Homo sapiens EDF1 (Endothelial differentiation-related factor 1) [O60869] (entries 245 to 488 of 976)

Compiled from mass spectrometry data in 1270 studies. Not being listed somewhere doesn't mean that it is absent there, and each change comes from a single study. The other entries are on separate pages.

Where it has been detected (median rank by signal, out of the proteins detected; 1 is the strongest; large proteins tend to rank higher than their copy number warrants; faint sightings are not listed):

- RMG-1 cells [#730 of 2500 (1 study)]
- HBEC3-KT cells [#980 of 4600 (1 study)]
- MIA PaCa-2 cells [#1000 of 5200 (12 studies, middle half 850 to 1400)]
- IMR-32 cells [#810 of 3200 (1 study)]
- SK-OV-3 cells [#850 of 3400 (6 studies, 240 to 1600)]
- 2-cell embryo [#1100 of 6100 (1 study)]
- H1792 cells [#780 of 2900 (1 study)]
- trophectoderm stem cells [#800 of 3000 (1 study)]
- MOLT-16 cells [#840 of 3400 (1 study)]
- SW1463 cells [#1400 of 8600 (1 study)]
- SaOS-2 cells [#1100 of 5400 (2 studies, 640 to 1500)]
- astrocytes (Homo sapiens with Human immunodeficiency virus 1 with Severe acute respiratory syndrome coronavirus 2) [#1100 of 5600 (1 study)]
- stem cell-derived cerebral organoids [#1100 of 5600 (1 study)]
- C3A cells [#860 of 3400 (1 study)]
- glioblastoma primary cells [#830 of 3200 (1 study)]
- skin organoid epidermis [#1200 of 7100 (1 study)]
- induced hepatocytes [#1100 of 5900 (1 study)]
- frontal cortex [#950 of 4100 (3 studies, 780 to 1800)]
- BJ-5ta cells [#1200 of 6400 (1 study)]
- Caco-2 cells (Homo sapiens with Severe acute respiratory syndrome coronavirus 2) [#1100 of 5100 (4 studies, 750 to 1500)]
- IMR-90 cells [#1300 of 7500 (1 study)]
- A549 cells (Homo sapiens with Simian adenovirus Y25 with Severe acute respiratory syndrome coronavirus 2) [#1200 of 6400 (1 study)]
- iPSC-derived neural cells [#1400 of 8300 (1 study)]
- low-grade serous ovarian carcinoma cell lines [#1100 of 5500 (1 study)]
- thymus [#830 of 3100 (1 study)]
- SK-MEL-239 cells [#1000 of 4700 (1 study)]
- DAOY cells [#1200 of 5900 (2 studies, 1000 to 1300)]
- valve interstitial cells [#1300 of 7600 (1 study)]
- HFF-1 cells [#1000 of 4700 (4 studies, 440 to 1900)]
- medulloblastoma [#1300 of 7700 (2 studies, 790 to 1900)]
- HEK293T cells (Homo sapiens with Severe acute respiratory syndrome coronavirus 2) [#1100 of 5200 (1 study)]
- SKM-1 cells [#1200 of 6000 (1 study)]
- interventricular septum [#1100 of 5400 (1 study)]
- CD4+ T cells [#1100 of 5200 (4 studies, 640 to 1400)]
- giant cell tumor of bone cells [#1300 of 7000 (1 study)]
- iPSC-derived astrocytes (Homo sapiens with JC polyomavirus) [#1300 of 7600 (1 study)]
- Burkitt lymphoma tumor [#1100 of 4900 (1 study)]
- LS180 cells [#1600 of 11000 (1 study)]
- Calu-3 cells (Homo sapiens with Severe acute respiratory syndrome coronavirus 2) [#1300 of 7400 (3 studies, 1300 to 2200)]
- bone marrow plasma cells [#1100 of 4900 (2 studies, 870 to 1300)]
- QH cells [#920 of 3500 (1 study)]
- prefrontal cortex [#1100 of 5100 (2 studies, 610 to 1600)]
- hepatocyte-like cells [#890 of 3300 (1 study)]
- primary hepatocytes [#1100 of 4900 (3 studies, 1100 to 1200)]
- EA.hy926 cells [#1400 of 7900 (2 studies, 970 to 1800)]
- dermal lymphatic endothelial cells [#1100 of 4600 (1 study)]
- myoblasts (Homo sapiens with Zika virus) [#900 of 3300 (1 study)]
- A549 cells (Homo sapiens with Severe acute respiratory syndrome coronavirus 2) [#1000 of 4100 (4 studies, 550 to 1300)]
- colon cancer cells [#1200 of 6100 (1 study)]
- Huh1 cells [#1200 of 5900 (2 studies, 470 to 1900)]
- induced regulatory T cells [#930 of 3500 (1 study)]
- LN-18 cells [#750 of 2300 (1 study)]
- DLD-1 cells [#970 of 3800 (9 studies, middle half 690 to 1200)]
- Huh7 cells (Homo sapiens with MERS coronavirus) [#1300 of 6900 (1 study)]
- Caco-2 cells [#1100 of 4900 (6 studies, 640 to 2400)]
- osteosarcoma cells [#1300 of 7100 (1 study)]
- olfactory neuroepithelial cells [#860 of 2900 (1 study)]
- OE19 cells [#910 of 3200 (1 study)]
- JHOC-5 cells [#1300 of 6900 (2 studies, 1200 to 1500)]
- HFE cells [#650 of 1700 (1 study)]
- ERα-CALUX cells [#1100 of 4700 (1 study)]
- colorectal cancer organoids [#1300 of 6200 (3 studies, 1200 to 1300)]
- pluripotent stem cell-derived neurons [#1000 of 4100 (1 study)]
- HepG2 cells [#1300 of 6200 (19 studies, middle half 800 to 1600)]
- KURAMOCHI cells [#1100 of 5100 (1 study)]
- PNT1A cells [#1200 of 5300 (1 study)]
- PL-21 cells [#1200 of 5700 (1 study)]
- MD55A3 cells [#1400 of 7700 (1 study)]
- Hs68 cells [#550 of 1200 (1 study)]
- pancreatic ductal adenocarcinoma cells [#620 of 1400 (1 study)]
- lung [#1000 of 4000 (8 studies, middle half 900 to 1400)]
- liver spheroids [#1300 of 5900 (1 study)]
- naive T cells [#1200 of 5400 (1 study)]
- NCI-H1650 cells [#940 of 3300 (1 study)]
- Kasumi-1 cells [#1100 of 4500 (3 studies, 1000 to 1100)]
- WM239A cells [#1400 of 7200 (1 study)]
- 786-O cells [#760 of 2200 (1 study)]
- 22Rv1 cells [#1200 of 5100 (9 studies, middle half 1000 to 1700)]
- naive B cells [#940 of 3300 (2 studies, 850 to 1000)]
- bronchial epithelial cells [#1000 of 3700 (3 studies, 890 to 1700)]
- MOLT-4 cells [#1200 of 5600 (2 studies)]
- MDA-MB-468 cells [#1200 of 5600 (5 studies, 760 to 1500)]
- Calu-3 cells [#1400 of 7400 (2 studies, 1300 to 1600)]
- Purkinje cells [#970 of 3400 (1 study)]
- AC16 cells (Homo sapiens with Severe acute respiratory syndrome coronavirus 2) [#1100 of 4400 (1 study)]
- mesangial cells [#1400 of 6800 (1 study)]
- BT-474 cells [#1300 of 5800 (4 studies, 710 to 2800)]
- cerebral organoids [#1300 of 5700 (8 studies, middle half 1100 to 1500)]
- SQ20B cells [#950 of 3200 (1 study)]
- SW480 and SW620 cells [#1000 of 3700 (1 study)]
- glioma stem cells [#1400 of 7000 (3 studies, 300 to 2800)]
- SCC-25 cells [#960 of 3300 (1 study)]
- glioblastoma cells [#1300 of 6400 (5 studies, 1100 to 2400)]
- HaCaT cells [#1100 of 3900 (7 studies, 280 to 1300)]
- ML-2 cells [#1300 of 5800 (1 study)]
- SW620 cells [#1200 of 5000 (6 studies, 300 to 1800)]
- MCF7 and T47D cells [#1500 of 7400 (1 study)]
- MRC-5 cells [#1200 of 4700 (2 studies, 610 to 1700)]
- NCI-H292 cells [#1300 of 6000 (1 study)]
- HaCaT cells (Homo sapiens with Human alphaherpesvirus 1) [#1300 of 5800 (1 study)]
- bone marrow [#1100 of 3800 (2 studies, 1000 to 1100)]
- THP-1 macrophages [#1100 of 4000 (10 studies, middle half 720 to 1300)]
- NALM-6 cells [#1500 of 8100 (1 study)]
- NT2-D1 cells [#1200 of 4800 (1 study)]
- 1321N1 cells [#1800 of 11000 (1 study)]
- NB4 cells [#1200 of 4900 (2 studies, 840 to 1600)]
- colon [#1100 of 4300 (8 studies, middle half 610 to 1700)]
- SK-MEL-28 cells [#1400 of 7000 (2 studies, 1300 to 1600)]
- CD4+CCR6+ T cells [#1200 of 5000 (1 study)]
- ARPE-19 cells [#1400 of 6600 (2 studies, 880 to 1900)]
- Caki-2 cells [#790 of 2100 (2 studies, 470 to 1100)]
- meibomian gland carcinoma cells [#1100 of 3800 (1 study)]
- cancer-associated fibroblasts [#1400 of 6700 (2 studies)]
- HCT116 cells [#1300 of 5400 (32 studies, middle half 1000 to 1700)]
- astrocytes [#1100 of 4000 (3 studies, 980 to 1200)]
- RCC4 cells [#1400 of 6300 (1 study)]
- CCRF-CEM cells [#1100 of 3600 (1 study)]
- C1R cells [#830 of 2200 (1 study)]
- lung microvascular endothelial cells [#1200 of 4600 (1 study)]
- NCI-H1568 cells [#1500 of 7200 (1 study)]
- myoblasts [#910 of 2700 (2 studies, 870 to 950)]
- myotubes [#1000 of 3500 (2 studies, 860 to 1200)]
- synovial fibroblasts [#1100 of 4100 (2 studies, 340 to 1900)]
- PL45 cells [#880 of 2500 (1 study)]
- UM-UC-3 cells [#1300 of 5200 (1 study)]
- U2OS cells [#1400 of 5900 (16 studies, middle half 690 to 1800)]
- BxPC-3 cells [#1000 of 3300 (3 studies, 920 to 1000)]
- bone marrow reticulocytes [#740 of 1700 (1 study)]
- DU145 cells [#1400 of 6200 (2 studies, 1100 to 1800)]
- iPS cells [#1000 of 3400 (5 studies, 320 to 1200)]
- activated CD4+ T cells [#1100 of 3400 (1 study)]
- NUGC cells [#850 of 2200 (1 study)]
- LP-1 cells [#1600 of 8100 (1 study)]
- aortic smooth muscle cells [#1300 of 5300 (1 study)]
- KM12 cells [#1300 of 5500 (2 studies, 520 to 2200)]
- dorsolateral prefrontal cortex [#970 of 2800 (1 study)]
- PC-3 cells [#1500 of 6900 (7 studies, 1100 to 3500)]
- teratoma [#1100 of 3400 (1 study)]
- HSC-6 cells [#1000 of 3200 (1 study)]
- SK-N-SH cells (Homo sapiens with Severe acute respiratory syndrome coronavirus 2) [#1200 of 4600 (1 study)]
- Ewing sarcoma cells [#1600 of 7300 (1 study)]
- U251 cells [#1400 of 5400 (3 studies, 620 to 1500)]
- ALL-SIL cells [#1100 of 3300 (1 study)]
- intestine [#900 of 2400 (2 studies, 540 to 1200)]
- C-28/I2 cells [#1100 of 3800 (1 study)]
- H226 cells [#1000 of 3100 (1 study)]
- colorectal tumor [#1300 of 5100 (4 studies, 900 to 2000)]
- SeAx cells [#1100 of 3500 (1 study)]
- 2102Ep cells [#1100 of 3200 (1 study)]
- medial ganglionic eminence [#520 of 760 (1 study)]
- osteoblasts [#1600 of 7100 (1 study)]
- testis [#1400 of 5700 (1 study)]
- LM3 cells [#1400 of 5300 (1 study)]
- neural stem cell spheroids [#970 of 2600 (1 study)]
- epidermis [#970 of 2600 (1 study)]
- exocrine pancreas parenchyma [#940 of 2500 (1 study)]
- lateral ganglionic eminence [#530 of 770 (1 study)]
- U-87 MG cells [#1400 of 5200 (4 studies, 940 to 2500)]
- myocardium [#1500 of 6000 (1 study)]
- A-498 cells [#1400 of 5300 (2 studies, 1200 to 1600)]
- RD cells (Homo sapiens with Enterovirus A71) [#980 of 2600 (1 study)]
- HPNE cells [#1400 of 4900 (1 study)]
- cardiac fibroblasts [#1100 of 3200 (2 studies, 1000 to 1200)]
- enteroids [#1500 of 6300 (1 study)]
- pancreas [#1200 of 3600 (6 studies, 220 to 1400)]
- monocytes [#1100 of 3000 (3 studies, 920 to 1300)]
- umbilical vein endothelial cells [#1200 of 4100 (6 studies, 560 to 3300)]
- BT-549 cells [#1500 of 5900 (4 studies, 980 to 2600)]
- chronic lymphocytic leukemia cells [#1200 of 3800 (3 studies, 580 to 1400)]
- right atrium [#1400 of 5200 (2 studies, 1300 to 1500)]
- lung tumor [#1300 of 4700 (5 studies, 1100 to 3000)]
- brain microvascular endothelial cells [#1400 of 4900 (5 studies, 530 to 1500)]
- AsPC-1 cells [#1200 of 4000 (3 studies, 990 to 1700)]
- KBM-7 cells [#1700 of 7500 (1 study)]
- HGEK-16 gingival keratinocytes [#1100 of 3100 (1 study)]
- CD4+ CAR-T cells [#1400 of 5100 (1 study)]
- hepatic progenitor cells [#1100 of 3400 (1 study)]
- colon organoids [#1100 of 3300 (3 studies, 800 to 1900)]
- dental pulp stem cells [#1300 of 4400 (1 study)]
- NCI-H2030 cells [#1500 of 5600 (2 studies, 1100 to 1900)]
- articular chondrocytes [#1700 of 7200 (1 study)]
- THP-1 cells (Homo sapiens with Semliki Forest virus) [#1400 of 4900 (1 study)]
- midbrain organoids [#1300 of 4400 (2 studies, 1000 to 1600)]
- rectal cancer [#1300 of 4000 (1 study)]
- KGN cells [#1300 of 4100 (3 studies, 1000 to 1300)]
- Ewing sarcoma xenograft tumors (Homo sapiens with Mus musculus) [#1500 of 5600 (1 study)]
- peripheral blood mononuclear cells [#1500 of 5900 (5 studies, 1300 to 2000)]
- H1944 cells [#1000 of 2700 (1 study)]
- HFFF-TERT fibroblasts (Homo sapiens with Human betaherpesvirus 5) [#1700 of 7000 (2 studies, 1500 to 1800)]
- left atrium [#1500 of 5300 (1 study)]
- SNU-387 cells [#1600 of 6300 (2 studies, 650 to 2500)]
- OE33 cells [#1400 of 4600 (2 studies, 750 to 2000)]
- neuroblastoma cells [#1000 of 2700 (2 studies, 510 to 1600)]
- THP-1 macrophages (Homo sapiens with Vaccinia virus) [#1700 of 7200 (1 study)]
- LGG275 astrocytoma cells [#1500 of 5300 (1 study)]
- MNT-1 cells [#1500 of 5800 (2 studies, 730 to 2300)]
- OCI-AML3 cells [#1300 of 4300 (3 studies, 840 to 1400)]
- vertebra [#1500 of 5700 (1 study)]
- pelvis [#1500 of 5400 (1 study)]
- OCI-Ly1 cells [#1800 of 7900 (1 study)]
- ECRF24 cells [#1200 of 3300 (1 study)]
- iPSC-derived cardiomyocytes [#1400 of 4600 (8 studies, middle half 1300 to 1900)]
- HSB-2 cells [#1200 of 3300 (1 study)]
- aortic valve [#1300 of 3800 (1 study)]
- pancreatic islets [#1400 of 4700 (3 studies, 1300 to 1700)]
- HGEK-16 gingival keratinocytes (Homo sapiens with Aggregatibacter aphrophilus with Aggregatibacter actinomycetemcomitans) [#1200 of 3300 (1 study)]
- JSQ-3 cells [#1200 of 3300 (1 study)]
- Ishikawa cells [#1500 of 5400 (2 studies, 630 to 2400)]
- MKN cells [#960 of 2200 (1 study)]
- GAMG cells [#1700 of 7000 (2 studies, 1300 to 2100)]
- glioblastoma tumor [#1100 of 3100 (1 study)]
- MEG-01 cells [#1700 of 7300 (2 studies, 1400 to 2100)]
- HFFF-TERT fibroblasts (Homo sapiens with human cytomegalovirus) [#1700 of 7300 (1 study)]
- tonsil [#1400 of 5000 (1 study)]
- brainstem organoids [#1100 of 3000 (1 study)]
- foreskin fibroblasts [#1500 of 5100 (2 studies, 1400 to 1500)]
- SUIT-2 cells [#980 of 2300 (2 studies, 950 to 1000)]
- bronchoalveolar lavage fluid [#920 of 2000 (1 study)]
- lentoid bodies [#1900 of 8700 (1 study)]
- P12-ICHIKAWA cells [#1200 of 3300 (1 study)]
- epithelial cells [#1100 of 2900 (1 study)]
- cartilage chondrocytes [#1100 of 3100 (1 study)]
- SK-MEL-2 cells [#1700 of 6600 (1 study)]
- peripheral blood leukocytes [#1300 of 4100 (1 study)]
- heart [#1300 of 4200 (1 study)]
- fibroblasts (Homo sapiens with Murine respirovirus) [#1800 of 7300 (1 study)]
- HPB-ALL cells [#1200 of 3200 (1 study)]
- colon goblet cells [#1700 of 6800 (1 study)]
- head and neck squamous cell carcinoma tumor [#2000 of 9200 (1 study)]
- jejunal enteroids [#1700 of 6700 (1 study)]
- differentiated neural progenitor cells [#1600 of 5900 (1 study)]
- breast cell lines [#1000 of 2300 (1 study)]
- NB1 cells [#1900 of 8300 (2 studies, 1200 to 2600)]
- skin fibroblasts [#1400 of 4100 (6 studies, 790 to 1700)]
- glioblastoma stem cells [#1200 of 3400 (1 study)]
- induced neurons [#1600 of 5900 (5 studies, 280 to 2600)]
- RPE1 cells [#1300 of 3800 (4 studies, 880 to 1700)]
- SCC61 cells [#1200 of 3300 (1 study)]
- DKFZ-BT66 cells [#1600 of 5700 (1 study)]
- LOUCY cells [#1300 of 3600 (1 study)]
- Huh7 cells (Homo sapiens with Poliovirus) [#900 of 1800 (1 study)]
- A549 cells (Homo sapiens with Human adenovirus C serotype 5) [#1600 of 5600 (1 study)]
- gingival fibroblasts (Homo sapiens with Human alphaherpesvirus 1) [#1500 of 5200 (1 study)]
- mammary epithelial and breast cancer cell lines [#1400 of 4300 (1 study)]